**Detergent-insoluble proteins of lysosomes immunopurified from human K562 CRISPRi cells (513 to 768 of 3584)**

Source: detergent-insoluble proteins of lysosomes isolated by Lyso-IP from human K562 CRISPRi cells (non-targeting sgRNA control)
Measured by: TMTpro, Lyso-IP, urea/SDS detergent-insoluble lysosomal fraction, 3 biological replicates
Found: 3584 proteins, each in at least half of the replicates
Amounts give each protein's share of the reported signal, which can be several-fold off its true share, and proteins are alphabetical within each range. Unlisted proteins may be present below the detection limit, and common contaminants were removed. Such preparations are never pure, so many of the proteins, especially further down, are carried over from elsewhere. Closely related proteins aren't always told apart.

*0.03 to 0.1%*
Gene	Description	Usual location
ABCB6	ATP-binding cassette sub-family B member 6	cell membrane and mitochondrion
ABCC1	Multidrug resistance-associated protein 1	cell membrane and basolateral cell membrane
ABCC4	ATP-binding cassette sub-family C member 4	basolateral cell membrane and apical cell membrane
ABCF1	ATP-binding cassette sub-family F member 1	cytoplasm and nucleus
ADIPOR1	Adiponectin receptor protein 1	cell membrane
AHCYL1	S-adenosylhomocysteine hydrolase-like protein 1	endoplasmic reticulum and cytoplasm
AHCYL2	Adenosylhomocysteinase 3	cytoplasm and microsome
AHNAK	Neuroblast differentiation-associated protein AHNAK	nucleus
ANK1	Ankyrin-1	cytoplasm and cytoskeleton
ANXA5	Annexin A5	
ARHGEF1	Rho guanine nucleotide exchange factor 1	cytoplasm and membrane
ARL8B	ADP-ribosylation factor-like protein 8B	late endosome membrane and lysosome
ARPC2	Actin-related protein 2/3 complex subunit 2	cytoplasm and cytoskeleton
ATAD3A	ATPase family AAA domain-containing protein 3A	mitochondrion
ATG9A	Autophagy-related protein 9A	preautophagosomal structure membrane and cytoplasmic vesicle
ATL2	Atlastin-2	endoplasmic reticulum
ATP13A3	Polyamine-transporting ATPase 13A3	recycling endosome membrane and early endosome membrane
ATP2B1	Plasma membrane calcium-transporting ATPase 1	cell membrane and basolateral cell membrane
ATP5F1C	ATP synthase F(1) complex subunit gamma, mitochondrial	mitochondrion
ATP5MC3	ATP synthase F(0) complex subunit C3, mitochondrial	mitochondrion
ATP6V1B2	V-type proton ATPase subunit B, brain isoform	apical cell membrane and melanosome
ATP6V1C1	V-type proton ATPase subunit C 1	cytoplasmic vesicle and secretory vesicle
ATP6V1E1	V-type proton ATPase subunit E 1	apical cell membrane and cytoplasmic vesicle
BROX	BRO1 domain-containing protein BROX	nucleus
BZW1	eIF5-mimic protein 2	
CALCOCO1	Calcium-binding and coiled-coil domain-containing protein 1	cytoplasm and nucleus
CARS1	Cysteine--tRNA ligase, cytoplasmic	cytoplasm
CAT	Catalase	peroxisome
CDC37	Hsp90 co-chaperone Cdc37	cytoplasm
CDC42BPA	Serine/threonine-protein kinase MRCK alpha	cytoplasm and cell projection
CDK6	Cyclin-dependent kinase 6	cytoplasm and nucleus
CHMP5	Charged multivesicular body protein 5	cytoplasm and cytosol
CHORDC1	Cysteine and histidine-rich domain-containing protein 1	
CMBL	Carboxymethylenebutenolidase homolog	cytoplasm and cytosol
CMIP	C-Maf-inducing protein	nucleus and cytoplasm
CTNND1	Catenin delta-1	cell junction and adherens junction
CTSH	Pro-cathepsin H	lysosome
CTSL	Procathepsin L	lysosome and apical cell membrane
DNAJA3	DnaJ homolog subfamily A member 3, mitochondrial	mitochondrion and cytoplasm
DNM1L	Dynamin-1-like protein	cytoplasm and cytosol
EEF1B2	Elongation factor 1-beta	
EFR3A	Protein EFR3 homolog A	cell membrane and cytoplasm
EHD2	EH domain-containing protein 2	cell membrane and membrane
EIF1AY	Eukaryotic translation initiation factor 1A, Y-chromosomal	cytoplasm
EIF2S3	Eukaryotic translation initiation factor 2 subunit 3	cytoplasm and cytosol
EIF3CL	Eukaryotic translation initiation factor 3 subunit C-like protein	cytoplasm
EIF3G	Eukaryotic translation initiation factor 3 subunit G	cytoplasm and nucleus
EIF3H	Eukaryotic translation initiation factor 3 subunit H	cytoplasm
EIF3L	Eukaryotic translation initiation factor 3 subunit L	cytoplasm
EPS15	Epidermal growth factor receptor substrate 15	cytoplasm and cell membrane
ESYT2	Extended synaptotagmin-2	cell membrane and endoplasmic reticulum
ETFB	Electron transfer flavoprotein subunit beta	mitochondrion
FAF1	FAS-associated factor 1	nucleus
FASTKD2	FAST kinase domain-containing protein 2, mitochondrial	mitochondrion
FDXR	NADPH:adrenodoxin oxidoreductase, mitochondrial	mitochondrion
FKBP5	Peptidyl-prolyl cis-trans isomerase FKBP5	cytoplasm and nucleus
GALC	Galactocerebrosidase	lysosome
GDAP2	Ganglioside-induced differentiation-associated protein 2	
GLUD2	Glutamate dehydrogenase 2, mitochondrial	mitochondrion
GNAI3	Guanine nucleotide-binding protein G(i) subunit alpha-3	cytoplasm and cell membrane
GRB2	Growth factor receptor-bound protein 2	nucleus and cytoplasm
H1-5	Histone H1.5	nucleus and chromosome
H4C1	Histone H4	nucleus and chromosome
HM13	Signal peptide peptidase	endoplasmic reticulum and membrane
HMGCS1	Hydroxymethylglutaryl-CoA synthase, cytoplasmic	cytoplasm
HSD17B10	3-hydroxyacyl-CoA dehydrogenase type-2	mitochondrion
IGF2BP3	Insulin-like growth factor 2 mRNA-binding protein 3	nucleus and cytoplasm
IMMT	MICOS complex subunit MIC60	mitochondrion
IST1	IST1 homolog	cytoplasmic vesicle and cytoplasm
KEAP1	Kelch-like ECH-associated protein 1	cytoplasm and nucleus
KIF2A	Kinesin-like protein KIF2A	cytoplasm and cytoskeleton
KIF2C	Kinesin-like protein KIF2C	cytoplasm and cytoskeleton
LAMP2	Lysosome-associated membrane glycoprotein 2	lysosome and endosome membrane
LAPTM5	Lysosomal-associated transmembrane protein 5	lysosome
LASP1	LIM and SH3 domain protein 1	cytoplasm and cell cortex
LETM1	Mitochondrial proton/calcium exchanger protein	mitochondrion
LIMS1	LIM and senescent cell antigen-like-containing domain protein 1	cell junction and focal adhesion
LMAN1	Protein ERGIC-53	endoplasmic reticulum and Golgi
LMAN2	Vesicular integral-membrane protein VIP36	endoplasmic reticulum and Golgi
LMNB2	Lamin-B2	nucleus
LRRC59	Leucine-rich repeat-containing protein 59	microsome membrane and endoplasmic reticulum
MCM4	DNA replication licensing factor MCM4	nucleus and chromosome
MDH2	Malate dehydrogenase, mitochondrial	mitochondrion
MRPS10	Small ribosomal subunit protein uS10m	mitochondrion
MRPS7	Small ribosomal subunit protein uS7m	mitochondrion
MTHFD1L	Monofunctional C1-tetrahydrofolate synthase, mitochondrial	mitochondrion
NAA15	N-alpha-acetyltransferase 15, NatA auxiliary subunit	cytoplasm and nucleus
NAPA	Alpha-soluble NSF attachment protein	cell membrane
NAT10	RNA cytidine acetyltransferase	nucleus and nucleolus
NES	Nestin	
NIFK	MKI67 FHA domain-interacting nucleolar phosphoprotein	nucleus and nucleolus
NME1	Nucleoside diphosphate kinase A	cytoplasm and nucleus
NONO	Non-POU domain-containing octamer-binding protein	nucleus and nucleolus
NOP58	Nucleolar protein 58	nucleus and nucleolus
NPC1	NPC intracellular cholesterol transporter 1	late endosome membrane and lysosome
NSDHL	Sterol-4-alpha-carboxylate 3-dehydrogenase, decarboxylating	endoplasmic reticulum and lipid droplet
NSUN2	RNA cytosine C(5)-methyltransferase NSUN2	nucleus and nucleolus
NUP155	Nuclear pore complex protein Nup155	nucleus and nuclear pore complex
NUP93	Nuclear pore complex protein Nup93	nucleus and nuclear pore complex
OPA1	Dynamin-like GTPase OPA1, mitochondrial	mitochondrion
PACSIN2	Protein kinase C and casein kinase substrate in neurons protein 2	cytoplasm and cytoskeleton
PALS2	Protein PALS2	membrane
PDLIM1	PDZ and LIM domain protein 1	cytoplasm and cytoskeleton
PDXDC1	Pyridoxal-dependent decarboxylase domain-containing protein 1	
PFKP	ATP-dependent 6-phosphofructokinase, platelet type	cytoplasm
PHB2	Prohibitin-2	mitochondrion and cytoplasm
PHF6	PHD finger protein 6	nucleus and nucleolus
PI4KA	Phosphatidylinositol 4-kinase alpha	cytoplasm and cell membrane
PLD3	5'-3' exonuclease PLD3	endoplasmic reticulum and lysosome
PLK1	Serine/threonine-protein kinase PLK1	nucleus and chromosome
PPP2CA	Serine/threonine-protein phosphatase 2A catalytic subunit alpha isoform	cytoplasm and nucleus
PPT1	Palmitoyl-protein thioesterase 1	lysosome and secreted
PRDX5	Peroxiredoxin-5, mitochondrial	mitochondrion and cytoplasm
PRMT5	Protein arginine N-methyltransferase 5	cytoplasm and nucleus
PSMD6	26S proteasome non-ATPase regulatory subunit 6	
PTRH2	Peptidyl-tRNA hydrolase 2, mitochondrial	mitochondrion
RAB11B	Ras-related protein Rab-11B	recycling endosome membrane and cytoplasmic vesicle
RAB12	Ras-related protein Rab-12	recycling endosome membrane and lysosome
RAB14	Ras-related protein Rab-14	recycling endosome and early endosome membrane
RAB35	Ras-related protein Rab-35	cell membrane and membrane
RAB5C	Ras-related protein Rab-5C	cell membrane and early endosome membrane
RAD50	DNA repair protein RAD50	nucleus and chromosome
RANGAP1	Ran GTPase-activating protein 1	cytoplasm and nucleus
RAP2B	Ras-related protein Rap-2b	recycling endosome membrane
RB1CC1	RB1-inducible coiled-coil protein 1	nucleus and cytoplasm
RBMXL3	RNA-binding motif protein, X-linked-like-3	
RDH10	Retinol dehydrogenase 10	microsome membrane and endoplasmic reticulum
RHEB	GTP-binding protein Rheb	endomembrane system and lysosome
RNASET2	Ribonuclease T2	secreted and lysosome
RNPEP	Aminopeptidase B	secreted
RO60	RNA-binding protein RO60	cytoplasm
RPL13	Large ribosomal subunit protein eL13	cytoplasm
RPL18A	Large ribosomal subunit protein eL20	cytoplasm
RPL19	Large ribosomal subunit protein eL19	cytoplasm
RPL23A	Large ribosomal subunit protein uL23	cytoplasm and nucleus
RPL34	Large ribosomal subunit protein eL34	cytoplasm and cytosol
RPS11	Small ribosomal subunit protein uS17	cytoplasm and nucleus
RPS2	Small ribosomal subunit protein uS5	cytoplasm and nucleus
RPS3A	Small ribosomal subunit protein eS1	cytoplasm and nucleus
RPS6KA3	Ribosomal protein S6 kinase alpha-3	nucleus and cytoplasm
RRAS	Ras-related protein R-Ras	cell membrane
RTRAF	RNA transcription, translation and transport factor protein	nucleus and cytoplasm
RUVBL2	RuvB-like 2	nucleus and nucleoplasm
SAFB2	Scaffold attachment factor B2	cytoplasm and nucleus
SAR1A	Small COPII coat GTPase SAR1A	endoplasmic reticulum and Golgi
SAR1B	Small COPII coat GTPase SAR1B	endoplasmic reticulum and Golgi
SCRIB	Protein scribble homolog	cell membrane and cell junction
SCYL1	N-terminal kinase-like protein	cytoplasm and cytoskeleton
SERPINB6	Serpin B6	cytoplasm
SF3B3	Splicing factor 3B subunit 3	nucleus
SH3GL1	Endophilin-A2	cytoplasm and early endosome membrane
SH3GLB1	Endophilin-B1	cytoplasm and Golgi
SLC27A2	Long-chain fatty acid transport protein 2	endoplasmic reticulum and peroxisome
SMAP2	Stromal membrane-associated protein 2	cytoplasm
SNU13	NHP2-like protein 1	nucleus and nucleolus
SNX11	Sorting nexin-11	cell membrane and endosome
SNX2	Sorting nexin-2	early endosome membrane and cell projection
SNX3	Sorting nexin-3	early endosome and cytoplasmic vesicle
SNX6	Sorting nexin-6	early endosome and early endosome membrane
SPART	Spartin	cytoplasm and midbody
SPTLC1	Serine palmitoyltransferase 1	endoplasmic reticulum
SRP68	Signal recognition particle subunit SRP68	cytoplasm and nucleus
SRP72	Signal recognition particle subunit SRP72	cytoplasm and endoplasmic reticulum
SRPRA	Signal recognition particle receptor subunit alpha	endoplasmic reticulum
SRPRB	Signal recognition particle receptor subunit beta	endoplasmic reticulum
SRSF3	Serine/arginine-rich splicing factor 3	nucleus and cytoplasm
SSBP1	Single-stranded DNA-binding protein, mitochondrial	mitochondrion
STK11IP	Serine/threonine-protein kinase 11-interacting protein	cytoplasm
STMN1	Stathmin	cytoplasm and cytoskeleton
STXBP1	Syntaxin-binding protein 1	cytoplasm and cytosol
STXBP3	Syntaxin-binding protein 3	cytoplasm and cytosol
SUGT1	Protein SGT1 homolog	cytoplasm and nucleus
SUPV3L1	ATP-dependent RNA helicase SUPV3L1, mitochondrial	nucleus and mitochondrion
SYAP1	Synapse-associated protein 1	cytoplasm and perinuclear region
TAF15	TATA-binding protein-associated factor 2N	nucleus and cytoplasm
TBC1D15	TBC1 domain family member 15	cytoplasm
TCAF1	TRPM8 channel-associated factor 1	cell membrane
TES	Testin	cytoplasm and cell junction
TGFBR1	TGF-beta receptor type-1	cell membrane and cell junction
THAP5	THAP domain-containing protein 5	nucleus
TMEM106B	Transmembrane protein 106B	late endosome membrane and lysosome
TOR1A	Torsin-1A	endoplasmic reticulum and nucleus
TPI1	Triosephosphate isomerase	cytoplasm
TPR	Nucleoprotein TPR	nucleus and nuclear pore complex
TSFM	Elongation factor Ts, mitochondrial	mitochondrion
TUBB6	Tubulin beta-6 chain	cytoplasm and cytoskeleton
UBE2N	Ubiquitin-conjugating enzyme E2 N	nucleus and cytoplasm
UGGT1	UDP-glucose:glycoprotein glucosyltransferase 1	endoplasmic reticulum
USP14	Ubiquitin carboxyl-terminal hydrolase 14	cytoplasm and cell membrane
USP15	Ubiquitin carboxyl-terminal hydrolase 15	cytoplasm and nucleus
USP5	Ubiquitin carboxyl-terminal hydrolase 5	cytoplasm and stress granule
VAT1	Synaptic vesicle membrane protein VAT-1 homolog	cytoplasm and mitochondrion
VDAC2	Non-selective voltage-gated ion channel VDAC2	mitochondrion and membrane
VPS41	Vacuolar protein sorting-associated protein 41 homolog	endosome membrane and late endosome membrane
VPS4A	Vacuolar protein sorting-associated protein 4A	late endosome membrane and midbody
VTA1	Vacuolar protein sorting-associated protein VTA1 homolog	cytoplasm and endosome membrane
YES1	Tyrosine-protein kinase Yes	cell membrane and cytoplasm
YWHAQ	14-3-3 protein theta	cytoplasm
ZCCHC17	Zinc finger CCHC domain-containing protein 17	nucleus and nucleolus

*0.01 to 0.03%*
Gene	Name	Usual location
ACSL3	Fatty acid CoA ligase Acsl3	mitochondrion and peroxisome
ADSS2	Adenylosuccinate synthetase isozyme 2	cytoplasm and mitochondrion
AIMP1	Aminoacyl tRNA synthase complex-interacting multifunctional protein 1	nucleus and cytoplasm
ANP32E	Acidic leucine-rich nuclear phosphoprotein 32 family member E	cytoplasm and nucleus
AP2B1	AP-2 complex subunit beta	cell membrane and membrane
ARF5	ADP-ribosylation factor 5	Golgi and cytoplasm
ATP2A3	Sarcoplasmic/endoplasmic reticulum calcium ATPase 3	nucleus and endoplasmic reticulum
ATP2C1	Calcium-transporting ATPase type 2C member 1	Golgi
CAPRIN1	Caprin-1	cytoplasm and cytoplasmic ribonucleoprotein granule
CLCN7	H(+)/Cl(-) exchange transporter 7	lysosome
CPOX	Oxygen-dependent coproporphyrinogen-III oxidase, mitochondrial	mitochondrion
DDX18	ATP-dependent RNA helicase DDX18	nucleus and nucleolus
DIMT1	Dimethyladenosine transferase	nucleus and nucleoplasm
DNAJB11	DnaJ homolog subfamily B member 11	endoplasmic reticulum
DSG2	Desmoglein-2	cell membrane and cell junction
EIF3E	Eukaryotic translation initiation factor 3 subunit E	cytoplasm and nucleus
ERP29	Endoplasmic reticulum resident protein 29	endoplasmic reticulum and melanosome
FAF2	FAS-associated factor 2	cytoplasm and lipid droplet
GCC2	GRIP and coiled-coil domain-containing protein 2	cytoplasm and Golgi
GNAQ	Guanine nucleotide-binding protein G(q) subunit alpha	cell membrane and Golgi
H2BC1	Histone H2B type 1-A	nucleus and chromosome
H2BC14	Histone H2B type 1-M	nucleus and chromosome
HARS1	Histidine--tRNA ligase, cytoplasmic	cytoplasm
IDH1	Isocitrate dehydrogenase [NADP] cytoplasmic	cytoplasm and cytosol
IDI1	Isopentenyl-diphosphate Delta-isomerase 1	peroxisome
KARS1	Lysine--tRNA ligase	cytoplasm and cytosol
MRPL45	Large ribosomal subunit protein mL45	mitochondrion
OGDH	2-oxoglutarate dehydrogenase complex component E1	mitochondrion and nucleus
PAFAH1B1	Platelet-activating factor acetylhydrolase IB subunit beta	cytoplasm and cytoskeleton
PGAM5	Serine/threonine-protein phosphatase PGAM5, mitochondrial	mitochondrion
PIP4P1	Type 1 phosphatidylinositol 4,5-bisphosphate 4-phosphatase	late endosome membrane and lysosome
PNPT1	Polyribonucleotide nucleotidyltransferase 1, mitochondrial	cytoplasm and mitochondrion
PPP2R2A	Serine/threonine-protein phosphatase 2A 55 kDa regulatory subunit B alpha isoform	
PRCP	Lysosomal Pro-X carboxypeptidase	lysosome
PRDX4	Peroxiredoxin-4	cytoplasm and endoplasmic reticulum
PRPF19	Pre-mRNA-processing factor 19	nucleus and nucleoplasm
RALA	Ras-related protein Ral-A	cell membrane and cleavage furrow
RAP1A	Ras-related protein Rap-1A	cell membrane and cytoplasm
RHOB	Rho-related GTP-binding protein RhoB	late endosome membrane and cell membrane
RPL14	Large ribosomal subunit protein eL14	cytoplasm
RPL6	Large ribosomal subunit protein eL6	cytoplasm and cytosol
SCPEP1	Retinoid-inducible serine carboxypeptidase	secreted
SMARCA5	SWI/SNF-related matrix-associated actin-dependent regulator of chromatin subfamily A member 5	nucleus and chromosome
SNX1	Sorting nexin-1	endosome membrane and Golgi
STEAP3	Metalloreductase STEAP3	endosome membrane
STOM	Stomatin	cell membrane and cytoplasm
STX3	Syntaxin-3	apical cell membrane and nucleus
SYNCRIP	Heterogeneous nuclear ribonucleoprotein Q	cytoplasm and microsome
TALDO1	Transaldolase	nucleus and cytoplasm
TMEM30A	Cell cycle control protein 50A	membrane and cell membrane
TNPO1	Transportin-1	cytoplasm and nucleus
TPT1	Translationally-controlled tumor protein	cytoplasm
TXN	Thioredoxin	nucleus and cytoplasm
USP39	Ubiquitin carboxyl-terminal hydrolase 39	nucleus
VDAC3	Non-selective voltage-gated ion channel VDAC3	mitochondrion and membrane
XRCC5	X-ray repair cross-complementing protein 5	nucleus and nucleolus
ZC3H15	Zinc finger CCCH domain-containing protein 15	cytoplasm and nucleus